## Schizosaccharomyces pombe Tryptophan synthase (trp2) [O13831]

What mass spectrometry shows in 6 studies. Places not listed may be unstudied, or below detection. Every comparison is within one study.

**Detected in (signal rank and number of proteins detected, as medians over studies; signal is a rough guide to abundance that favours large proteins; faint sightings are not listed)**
cultured cells  rank 180 of 1800 (4 studies, 91 to 250)

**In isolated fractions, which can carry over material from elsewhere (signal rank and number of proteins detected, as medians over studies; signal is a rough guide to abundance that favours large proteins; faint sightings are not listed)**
cultured cells, culture medium  rank 720 of 2800 (1 study)

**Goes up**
culture medium of Schizosaccharomyces pombe cells grown in defined synthetic medium for 12 h | phosphate starvation for 12 h vs phosphate-replete medium | 1.6x (n=3)

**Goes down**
Schizosaccharomyces pombe whole-cell lysates | phosphate-free medium for 8 h vs before starvation | 1.3x
Schizosaccharomyces pombe whole-cell lysates | phosphate-free medium for 12 h vs before starvation | 1.4x
Schizosaccharomyces pombe whole-cell lysates | phosphate-free medium for 24 h vs before starvation | 1.8x